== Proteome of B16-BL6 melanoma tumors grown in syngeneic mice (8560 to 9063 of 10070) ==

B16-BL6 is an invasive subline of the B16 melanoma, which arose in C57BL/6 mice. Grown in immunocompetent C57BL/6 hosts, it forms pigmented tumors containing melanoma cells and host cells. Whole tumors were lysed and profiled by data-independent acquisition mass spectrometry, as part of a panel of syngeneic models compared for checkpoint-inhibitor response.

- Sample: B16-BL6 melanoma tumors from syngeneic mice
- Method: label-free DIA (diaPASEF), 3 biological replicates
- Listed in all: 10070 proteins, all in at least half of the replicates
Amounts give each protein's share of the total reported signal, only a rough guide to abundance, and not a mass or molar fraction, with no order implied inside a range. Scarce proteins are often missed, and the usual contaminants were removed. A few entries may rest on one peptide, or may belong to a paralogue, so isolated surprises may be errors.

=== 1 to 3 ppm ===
symbol	protein name
Aasdh	Beta-alanine-activating enzyme
Abhd17c	Alpha/beta hydrolase domain-containing protein 17C
Abhd2	Monoacylglycerol lipase ABHD2
Abi3	ABI gene family member 3
Acod1	Cis-aconitate decarboxylase
Acot6	Acyl-coenzyme A thioesterase 6
Acvr2a	Activin receptor type-2A
Adam8	Disintegrin and metalloproteinase domain-containing protein 8
Adamts4	A disintegrin and metalloproteinase with thrombospondin motifs 4
Adcy6	Adenylate cyclase type 6
Adgrl1	Adhesion G protein-coupled receptor L1
Aig1	Androgen-induced gene 1 protein
Alkbh1	Nucleic acid dioxygenase ALKBH1
Alox15	Polyunsaturated fatty acid lipoxygenase ALOX15
Amd2/Amd1	S-adenosylmethionine decarboxylase proenzyme 2
Amy1	Alpha-amylase 1
Anapc13	Anaphase-promoting complex subunit 13
Ankrd11	Ankyrin repeat domain-containing protein 11
Apex2	DNA-(apurinic or apyrimidinic site) endonuclease 2
Arhgap19	Rho GTPase-activating protein 19
Arhgef5	Rho guanine nucleotide exchange factor 5
Arid5a	AT-rich interactive domain-containing protein 5A
Arl13b	ADP-ribosylation factor-like protein 13B
Arxes1/Arxes2	Adipocyte-related X-chromosome expressed sequence 1
Asnsd1	Asparagine synthetase domain-containing protein 1
Aspg	60 kDa lysophospholipase
Aste1	Single-strand DNA endonuclease ASTE1
Atf6	Cyclic AMP-dependent transcription factor ATF-6 alpha
Atp1a3	Sodium/potassium-transporting ATPase subunit alpha-3
Axin1	Axin-1
B3galnt2	UDP-GalNAc:beta-1,3-N-acetylgalactosaminyltransferase 2
B4galt6	Beta-1,4-galactosyltransferase 6
Bach1	Transcription regulator protein BACH1
Bahd1	Bromo adjacent homology domain-containing 1 protein
Bbs1	BBSome complex member BBS1
Bbs4	BBSome complex member BBS4
Bcar3	Breast cancer anti-estrogen resistance protein 3 homolog
Bcor	BCL-6 corepressor
Bdkrb2	B2 bradykinin receptor
Bin2	Bridging integrator 2
Bloc1s6	Biogenesis of lysosome-related organelles complex 1 subunit 6
Bnc2	Zinc finger protein basonuclin-2
Brca2	Breast cancer type 2 susceptibility protein homolog
Brms1	Breast cancer metastasis-suppressor 1 homolog
Bst1	ADP-ribosyl cyclase/cyclic ADP-ribose hydrolase 2
Btbd9	BTB/POZ domain-containing protein 9
Bub1	Mitotic checkpoint serine/threonine-protein kinase BUB1
C2cd3	C2 domain-containing protein 3
C3ar1	C3a anaphylatoxin chemotactic receptor
Calcrl	Calcitonin gene-related peptide type 1 receptor
Camkmt	Calmodulin-lysine N-methyltransferase
Carmil1	F-actin-uncapping protein LRRC16A
Caskin1	Caskin-1
Casp12	Caspase-12
Casp4	Caspase-4
Cbx2	Chromobox protein homolog 2
Cby1	Protein chibby homolog 1
Ccdc174	Coiled-coil domain-containing protein 174
Ccdc80	Coiled-coil domain-containing protein 80
Cct6b	T-complex protein 1 subunit zeta-2
Cd302	CD302 antigen
Cd8b	T-cell surface glycoprotein CD8 beta chain
Cdh23	Cadherin-23
Cdin1	CDAN1-interacting nuclease 1
Cdt1	DNA replication factor Cdt1
Cenpm	Centromere protein M
Cenpu	Centromere protein U
Cep135	Centrosomal protein of 135 kDa
Cep162	Centrosomal protein of 162 kDa
Cep85l	Centrosomal protein of 85 kDa-like
Cfp	Properdin
Cibar1	CBY1-interacting BAR domain-containing protein 1
Clca3a1	Calcium-activated chloride channel regulator 3A-1
Cldn12	Claudin-12
Clec1a	C-type lectin domain family 1 member A
Clec6a	C-type lectin domain family 6 member A
Cln3	Battenin
Cmtr2	Cap-specific mRNA (nucleoside-2'-O-)-methyltransferase 2
Cntrl	Centriolin
Col8a1	Collagen alpha-1(VIII) chain
Cradd	Death domain-containing protein CRADD
Crim1	Cysteine-rich motor neuron 1 protein
Crppa	D-ribitol-5-phosphate cytidylyltransferase
Crtc2	CREB-regulated transcription coactivator 2
Csf2ra	Granulocyte-macrophage colony-stimulating factor receptor subunit alpha
Cyb561d1	Probable transmembrane reductase CYB561D1
Cyb5r2	NADH-cytochrome b5 reductase 2
Cyp2f2	Cytochrome P450 2F2
Cyp2u1	Cytochrome P450 2U1
Cyp3a13	Cytochrome P450 3A13
Cyp4f3	Cytochrome P450 4F3
Dagla	Diacylglycerol lipase-alpha
Dapp1	Dual adapter for phosphotyrosine and 3-phosphotyrosine and 3-phosphoinositide
Dcp2	m7GpppN-mRNA hydrolase
Dcun1d3	DCN1-like protein 3
Ddit3	DNA damage-inducible transcript 3 protein
Depdc7	DEP domain-containing protein 7
Det1	DET1 homolog
Dgkd	Diacylglycerol kinase delta
Dgkq	Diacylglycerol kinase theta
Dhdh	Trans-1,2-dihydrobenzene-1,2-diol dehydrogenase
Dhx32	Putative pre-mRNA-splicing factor ATP-dependent RNA helicase DHX32
Diaph3	Protein diaphanous homolog 3
Dmbt1	Scavenger receptor cysteine-rich domain-containing protein DMBT1
Dnaaf2	Protein kintoun
Dnajc18	DnaJ homolog subfamily C member 18
Dnlz	DNL-type zinc finger protein
Dnm3	Dynamin-3
Dnmt3b	DNA (cytosine-5)-methyltransferase 3B
Dok2	Docking protein 2
Dok3	Docking protein 3
Donson	Protein downstream neighbor of Son
Dop1b	Protein DOP1B
Dph3	Diphthamide biosynthesis protein 3
Dpy19l3	Protein C-mannosyl-transferase DPY19L3
Dsc2	Desmocollin-2
Dtx3	Probable E3 ubiquitin-protein ligase DTX3
Dus4l	tRNA-dihydrouridine(20a/20b) synthase [NAD(P)+]-like
Dync2h1	Cytoplasmic dynein 2 heavy chain 1
Dynlt3	Dynein light chain Tctex-type 3
E2f3	Transcription factor E2F3
Eapp	E2F-associated phosphoprotein
Edrf1	Erythroid differentiation-related factor 1
Eif4ebp1	Eukaryotic translation initiation factor 4E-binding protein 1
Elof1	Transcription elongation factor 1 homolog
Elovl6	Very long chain fatty acid elongase 6
Enkd1	Enkurin domain-containing protein 1
Ensa	Alpha-endosulfine
Eola1	Protein EOLA1
Epc2	Enhancer of polycomb homolog 2
Epx	Eosinophil peroxidase
Evi2b	Protein EVI2B
Ezh1	Histone-lysine N-methyltransferase EZH1
F11	Coagulation factor XI
F7	Coagulation factor VII
Faap20	Fanconi anemia core complex-associated protein 20
Fads3	Fatty acid desaturase 3
Fam184b	Protein FAM184B
Fam193b	Protein FAM193B
Fam219b	Protein FAM219B
Fancb	Fanconi anemia group B protein homolog
Fancg	Fanconi anemia group G protein homolog
Fbrs	Probable fibrosin-1
Fbxo10	F-box only protein 10
Fbxw4	F-box/WD repeat-containing protein 4
Fem1c	Protein fem-1 homolog C
Fggy	FGGY carbohydrate kinase domain-containing protein
Fhip1a	FHF complex subunit HOOK-interacting protein 1A
Fhip1b	FHF complex subunit HOOK-interacting protein 1B
Flrt3	Leucine-rich repeat transmembrane protein FLRT3
Fnip2	Folliculin-interacting protein 2
Fosl2	Fos-related antigen 2
Foxo1	Forkhead box protein O1
Foxred2	FAD-dependent oxidoreductase domain-containing protein 2
Frmd6	FERM domain-containing protein 6
Fsip2	Fibrous sheath-interacting protein 2
Fut10	GDP-fucose protein O-fucosyltransferase 3
Fyb1	FYN-binding protein 1
Gas2l1	GAS2-like protein 1
Gbp5	Guanylate-binding protein 5
Gdpgp1	GDP-D-glucose phosphorylase 1
Gen1	Flap endonuclease GEN homolog 1
Gfod1	Glucose-fructose oxidoreductase domain-containing protein 1
Ggta1	N-acetyllactosaminide alpha-1,3-galactosyltransferase
Ghr	Growth hormone receptor
Gli3	Transcriptional activator GLI3
Gon4l	GON-4-like protein
Gp5	Platelet glycoprotein V
Gpr84	G-protein coupled receptor 84
Grap	GRB2-related adapter protein
Gstt1	Glutathione S-transferase theta-1
Gstt2	Glutathione S-transferase theta-2
Gtf3a	Transcription factor IIIA
Gypc	Glycophorin-C
Gzf1	GDNF-inducible zinc finger protein 1
Haghl	Hydroxyacylglutathione hydrolase-like protein
Hdac4	Histone deacetylase 4
Hdac5	Histone deacetylase 5
Hhipl1	HHIP-like protein 1
Hmcn2	Hemicentin-2
Hs6st1	Heparan-sulfate 6-O-sulfotransferase 1
Hspa12a	Heat shock 70 kDa protein 12A
Hspbap1	HSPB1-associated protein 1
Ids	Iduronate 2-sulfatase
Ift20	Intraflagellar transport protein 20 homolog
Ift70b	Intraflagellar transport protein 70B
Ift80	Intraflagellar transport protein 80 homolog
Ighmbp2	DNA-binding protein SMUBP-2
Ighv3-6	Ig heavy chain V region 3-6
Igsf11	Immunoglobulin superfamily member 11
Ikbke	Inhibitor of nuclear factor kappa-B kinase subunit epsilon
Ikzf5	Zinc finger protein Pegasus
Il17rd	Interleukin-17 receptor D
Il2rg	Cytokine receptor common subunit gamma
Immp1l	Mitochondrial inner membrane protease subunit 1
Ino80d	INO80 complex subunit D
Irag1	Inositol 1,4,5-triphosphate receptor associated 1
Irf2	Interferon regulatory factor 2
Irf8	Interferon regulatory factor 8
Irgc	Interferon-inducible GTPase 5
Itga8	Integrin alpha-8
Itgax	Integrin alpha-X
Itgb1bp1	Integrin beta-1-binding protein 1
Itpkc	Inositol-trisphosphate 3-kinase C
Itpr2	Inositol 1,4,5-trisphosphate-gated calcium channel ITPR2
Itpr3	Inositol 1,4,5-trisphosphate-gated calcium channel ITPR3
Jak2	Tyrosine-protein kinase JAK2
Jarid2	Protein Jumonji
Jup	Junction plakoglobin
Kank3	KN motif and ankyrin repeat domain-containing protein 3
Kat2b	Histone acetyltransferase KAT2B
Kctd16	BTB/POZ domain-containing protein KCTD16
Kctd2	BTB/POZ domain-containing protein KCTD2
Kctd9	BTB/POZ domain-containing protein KCTD9
Kics2	KICSTOR subunit 2
Kif18b	Kinesin-like protein KIF18B
Kif26b	Kinesin-like protein KIF26B
Klf12	Krueppel-like factor 12
Klf3	Krueppel-like factor 3
Klhl15	Kelch-like protein 15
Lama2	Laminin subunit alpha-2
Layn	Layilin
Lin37	Protein lin-37 homolog
Lin52	Protein lin-52 homolog
Lmo3	LIM domain only protein 3
Lnx2	Ligand of Numb protein X 2
Lpar6	Lysophosphatidic acid receptor 6
Lrp12	Low-density lipoprotein receptor-related protein 12
Lrr1	Leucine-rich repeat protein 1
Lrrc25	Leucine-rich repeat-containing protein 25
Lrrc75a	Leucine-rich repeat-containing protein 75A
Lto1	Protein LTO1 homolog
Ly9	T-lymphocyte surface antigen Ly-9
Maf1	Repressor of RNA polymerase III transcription MAF1 homolog
Maob	Amine oxidase [flavin-containing] B
Map7d3	MAP7 domain-containing protein 3
Mastl	Serine/threonine-protein kinase greatwall
Mat1a	S-adenosylmethionine synthase isoform type-1
Matcap2	Putative tyrosine carboxypeptidase MATCAP2
Mbp	Myelin basic protein
Mcm10	Protein MCM10 homolog
Mcoln2	Mucolipin-2
Mdfi	MyoD family inhibitor
Med19	Mediator of RNA polymerase II transcription subunit 19
Med29	Mediator of RNA polymerase II transcription subunit 29
Megf8	Multiple epidermal growth factor-like domains protein 8
Metrnl	Meteorin-like protein
Mex3d	RNA-binding protein MEX3D
Mfsd9	Major facilitator superfamily domain-containing protein 9
Mical2	[F-actin]-monooxygenase MICAL2
Mif4gd	MIF4G domain-containing protein
Mllt10	Protein AF-10
Mllt3	Protein AF-9
Mmel1	Membrane metallo-endopeptidase-like 1
Mmp19	Matrix metalloproteinase-19
Ms4a1	B-lymphocyte antigen CD20
Ms4a6b	Membrane-spanning 4-domains subfamily A member 6B
Msln	Mesothelin
Mtfmt	Methionyl-tRNA formyltransferase, mitochondrial
Mthfsd	Methenyltetrahydrofolate synthase domain-containing protein
Mtrf1	Peptide chain release factor 1, mitochondrial
Mtss2	Protein MTSS 2
Mybpc2	Myosin-binding protein C, fast-type
Myc	Myc proto-oncogene protein
Nat9	Alpha/beta-tubulin-N-acetyltransferase 9
Ncoa7	Nuclear receptor coactivator 7
Ndst2	Bifunctional heparan sulfate N-deacetylase/N-sulfotransferase 2
Nebl	LIM zinc-binding domain-containing Nebulette
Nefl	Neurofilament light polypeptide
Neil1	Endonuclease 8-like 1
Neil3	Endonuclease 8-like 3
Nek1	Serine/threonine-protein kinase Nek1
Nek3	Serine/threonine-protein kinase Nek3
Nfil3	Nuclear factor interleukin-3-regulated protein
Nfkbil1	NF-kappa-B inhibitor-like protein 1
Nfya	Nuclear transcription factor Y subunit alpha
Nkd1	Protein naked cuticle homolog 1
Nlk	Serine/threonine-protein kinase NLK
Nod1	Nucleotide-binding oligomerization domain-containing protein 1
Nova2	RNA-binding protein Nova-2
Nptxr	Neuronal pentraxin receptor
Nrbp2	Nuclear receptor-binding protein 2
Nrg1	Pro-neuregulin-1, membrane-bound isoform
Nt5m	5'(3')-deoxyribonucleotidase, mitochondrial
Nudt13	NAD(P)H pyrophosphatase NUDT13, mitochondrial
Nudt6	Nucleoside diphosphate-linked moiety X motif 6
Nufip1	FMR1-interacting protein NUFIP1
Oas3	2'-5'-oligoadenylate synthase 3
Oca2	P protein
Olfml3	Olfactomedin-like protein 3
Ophn1	Oligophrenin-1
Oplah	5-oxoprolinase
Oxld1	Oxidoreductase-like domain-containing protein 1
P01662	Ig kappa chain V-III region ABPC 22/PC 9245
P0C913	Overexpressed in colon carcinoma 1 protein homolog
P2ry12	P2Y purinoceptor 12
P2ry6	P2Y purinoceptor 6
Pacsin1	Protein kinase C and casein kinase substrate in neurons protein 1
Paqr4	Progestin and adipoQ receptor family member 4
Parp8	Protein mono-ADP-ribosyltransferase PARP8
Pcdhga4	Protocadherin gamma-A4
Pcgf1	Polycomb group RING finger protein 1
Pck1	Phosphoenolpyruvate carboxykinase, cytosolic [GTP]
Pde5a	cGMP-specific 3',5'-cyclic phosphodiesterase
Phlpp1	PH domain leucine-rich repeat-containing protein phosphatase 1
Phospho1	Phosphoethanolamine/phosphocholine phosphatase
Phtf2	Protein PHTF2
Pinx1	PIN2/TERF1-interacting telomerase inhibitor 1
Pip5k1b	Phosphatidylinositol 4-phosphate 5-kinase type-1 beta
Pirb	Paired immunoglobulin-like receptor B
Pkhd1l1	Fibrocystin-L
Pkig	cAMP-dependent protein kinase inhibitor gamma
Pklr	Pyruvate kinase PKLR
Pknox1	Homeobox protein PKNOX1
Pkp2	Plakophilin-2
Plac9	Placenta-specific protein 9
Pms2	Mismatch repair endonuclease PMS2
Poc1b	POC1 centriolar protein homolog B
Poll	DNA polymerase lambda
Polr3g	DNA-directed RNA polymerase III subunit RPC7
Ppm1d	Protein phosphatase 1D
Ppm1e	Protein phosphatase 1E
Ppm1k	Protein phosphatase Mn(2+)-dependent 1K
Ppp1r14c	Protein phosphatase 1 regulatory subunit 14C
Prkch	Protein kinase C eta type
Prkcq	Protein kinase C theta type
Prkd3	Serine/threonine-protein kinase D3
Prorp	Mitochondrial ribonuclease P catalytic subunit
Prr12	Proline-rich protein 12
Prxl2c	Peroxiredoxin-like 2C
Psd3	PH and SEC7 domain-containing protein 3
Pstk	L-seryl-tRNA(Sec) kinase
Ptgir	Prostacyclin receptor
Ptgs2	Prostaglandin G/H synthase 2
Ptms	Parathymosin
Ptp4a3	Protein tyrosine phosphatase type IVA 3
Ptpn3	Tyrosine-protein phosphatase non-receptor type 3
Ptpn7	Tyrosine-protein phosphatase non-receptor type 7
Pttg1	Securin
Pwwp2a	PWWP domain-containing protein 2A
Q149G0	UPF0561 protein C2orf68 homolog
Q9CR55	UPF0547 protein C16orf87 homolog
Q9CWB7	Glutaredoxin-like protein C5orf63 homolog
Qpct	Glutaminyl-peptide cyclotransferase
Rab40c	Ras-related protein Rab-40C
Rab44	Ras-related protein Rab-44
Rab7b	Ras-related protein Rab-7b
Rad51d	DNA repair protein RAD51 homolog 4
Ramac	RNA guanine-N7 methyltransferase activating subunit
Rarb	Retinoic acid receptor beta
Rasgrp1	RAS guanyl-releasing protein 1
Rbm18	Probable RNA-binding protein 18
Rbm43	RNA-binding protein 43
Rbm4b	RNA-binding protein 4B
Rcan3	Calcipressin-3
Reck	Reversion-inducing cysteine-rich protein with Kazal motifs
Recql5	ATP-dependent DNA helicase Q5
Rhobtb3	Rho-related BTB domain-containing protein 3
Ric8b	Chaperone Ric-8B
Rnasel	2-5A-dependent ribonuclease
Rnf135	E3 ubiquitin-protein ligase RNF135
Rnf146	E3 ubiquitin-protein ligase RNF146
Rnf166	E3 ubiquitin-protein ligase RNF166
Rnf168	E3 ubiquitin-protein ligase RNF168
Robo4	Roundabout homolog 4
rp9	Retinitis pigmentosa 9 protein homolog
Rpap2	Putative RNA polymerase II subunit B1 CTD phosphatase Rpap2
Rsad1	Radical S-adenosyl methionine domain-containing protein 1, mitochondrial
Rtn2	Reticulon-2
Ryr2	Ryanodine receptor 2
Ryr3	Ryanodine receptor 3
S100pbp	S100P-binding protein
Samsn1	SAM domain-containing protein SAMSN-1
Sapcd2	Suppressor APC domain-containing protein 2
Sash3	SAM and SH3 domain-containing protein 3
Sat2	Thialysine N-epsilon-acetyltransferase
Sdc2	Syndecan-2
Selp	P-selectin
Sema3f	Semaphorin-3F
Sema4a	Semaphorin-4A
Sema4d	Semaphorin-4D
Senp5	Sentrin-specific protease 5
Senp6	Sentrin-specific protease 6
Serpinb5	Serpin B5
Sgo1	Shugoshin 1
Sgsm3	Small G protein signaling modulator 3
Sgtb	Small glutamine-rich tetratricopeptide repeat-containing protein beta
Shfl	Shiftless antiviral inhibitor of ribosomal frameshifting protein homolog
Sirt1	NAD-dependent protein deacetylase sirtuin-1
Siva1	Apoptosis regulatory protein Siva
Ska1	SKA complex subunit 1
Skp2	S-phase kinase-associated protein 2
Slc22a15	Solute carrier family 22 member 15
Slc25a23	Mitochondrial adenyl nucleotide antiporter SLC25A23
Slc25a43	Solute carrier family 25 member 43
Slc26a6	Solute carrier family 26 member 6
Slc35d2	Nucleotide sugar transporter SLC35D2
Slc5a7	High affinity choline transporter 1
Slc8a1	Sodium/calcium exchanger 1
Slc9b2	Sodium/hydrogen exchanger 9B2
Slf2	SMC5-SMC6 complex localization factor protein 2
Smim19	Small integral membrane protein 19
Smo	Protein smoothened
Smox	Spermine oxidase
Snapc4	snRNA-activating protein complex subunit 4
Sncg	Gamma-synuclein
Snn	Stannin
Spag5	Sperm-associated antigen 5
Sphk1	Sphingosine kinase 1
Spon1	Spondin-1
Spop	Speckle-type POZ protein
Spsb2	SPRY domain-containing SOCS box protein 2
Spsb4	SPRY domain-containing SOCS box protein 4
Srd5a1	3-oxo-5-alpha-steroid 4-dehydrogenase 1
St14	Suppressor of tumorigenicity 14 protein homolog
Sulf2	Extracellular sulfatase Sulf-2
Supt20h	Transcription factor SPT20 homolog
Suv39h2	Histone-lysine N-methyltransferase SUV39H2
Swsap1	ATPase SWSAP1
Syt4	Synaptotagmin-4
Tamalin	General receptor for phosphoinositides 1-associated scaffold protein
Tbc1d14	TBC1 domain family member 14
TCAIM	T-cell activation inhibitor, mitochondrial
Tcf4	Transcription factor 4
Tcf7	Transcription factor 7
Tenm3	Teneurin-3
Terf1	Telomeric repeat-binding factor 1
Thap4	Peroxynitrite isomerase THAP4
Tlr6	Toll-like receptor 6
Tmbim1	Protein lifeguard 3
Tmem132a	Transmembrane protein 132A
Tmem184a	Transmembrane protein 184A
Tmem248	Transmembrane protein 248
Tmem88	Transmembrane protein 88
Tmem94	Transmembrane protein 94
Tnfaip1	BTB/POZ domain-containing adapter for CUL3-mediated RhoA degradation protein 2
Tnfrsf1b	Tumor necrosis factor receptor superfamily member 1B
Tnfrsf23	Tumor necrosis factor receptor superfamily member 23
Tnip2	TNFAIP3-interacting protein 2
Tnks2	Poly [ADP-ribose] polymerase tankyrase-2
Top3a	DNA topoisomerase 3-alpha
Traf1	TNF receptor-associated factor 1
Trappc14	Trafficking protein particle complex subunit 14
Trim37	E3 ubiquitin-protein ligase TRIM37
Trim7	E3 ubiquitin-protein ligase TRIM7
Trim72	Tripartite motif-containing protein 72
Trpt1	tRNA 2'-phosphotransferase 1
Tsc22d3	TSC22 domain family protein 3
Tspyl1	Testis-specific Y-encoded-like protein 1
Tstd2	Thiosulfate sulfurtransferase/rhodanese-like domain-containing protein 2
Ttc3	E3 ubiquitin-protein ligase TTC3
Ttc39c	Tetratricopeptide repeat protein 39C
Txnl4b	Thioredoxin-like protein 4B
Ube2e2	Ubiquitin-conjugating enzyme E2 E2
Usp1	Ubiquitin carboxyl-terminal hydrolase 1
Usp18	Ubl carboxyl-terminal hydrolase 18
Usp22	Ubiquitin carboxyl-terminal hydrolase 22
Usp3	Ubiquitin carboxyl-terminal hydrolase 3
Usp45	Ubiquitin carboxyl-terminal hydrolase 45
Usp54	Ubiquitin carboxyl-terminal hydrolase 54
Ust	Uronyl 2-sulfotransferase
Wdsub1	WD repeat, SAM and U-box domain-containing protein 1
Wipf1	WAS/WASL-interacting protein family member 1
Wrap73	WD repeat-containing protein WRAP73
Xirp1	Xin actin-binding repeat-containing protein 1
Xkr5	XK-related protein 5
Yod1	Ubiquitin thioesterase OTU1
Zbtb14	Zinc finger and BTB domain-containing protein 14
Zbtb43	Zinc finger and BTB domain-containing protein 43
Zbtb44	Zinc finger and BTB domain-containing protein 44
Zbtb7b	Zinc finger and BTB domain-containing protein 7B
Zdhhc14	Palmitoyltransferase ZDHHC14
Zdhhc18	Palmitoyltransferase ZDHHC18
Zdhhc24	Probable palmitoyltransferase ZDHHC24
Zdhhc8	Palmitoyltransferase ZDHHC8
Zfand2b	AN1-type zinc finger protein 2B
Zfand5	AN1-type zinc finger protein 5
Zfp11	Zinc finger protein 11
Zfp2	Zinc finger protein ZFP2
Zfp26	Zinc finger protein 26
Zfp41	Zinc finger protein 41
Zfp64	Zinc finger protein 64
Zfp809	Zinc finger protein 809
Zfyve21	Zinc finger FYVE domain-containing protein 21
Zmat5	Zinc finger matrin-type protein 5
Zmiz2	Zinc finger MIZ domain-containing protein 2
Znf185	Zinc finger protein 185
Znf219	Zinc finger protein 219
Znf250	Zinc finger protein 250
Znf260	Zinc finger protein 260
Znf394	Zinc finger protein 394
Znf451	E3 SUMO-protein ligase ZNF451
Znf48	Zinc finger protein 48
Znf496	Zinc finger protein 496
Znf574	Zinc finger protein 574
Znf629	Zinc finger protein 629
Znf652	Zinc finger protein 652
Znf8	Zinc finger protein 8
Znf827	Zinc finger protein 827
Znhit1	Zinc finger HIT domain-containing protein 1
Zpld1	Zona pellucida-like domain-containing protein 1
Zscan2	Zinc finger and SCAN domain-containing protein 2
Zscan26	Zinc finger and SCAN domain-containing protein 26
Zswim9	Uncharacterized protein ZSWIM9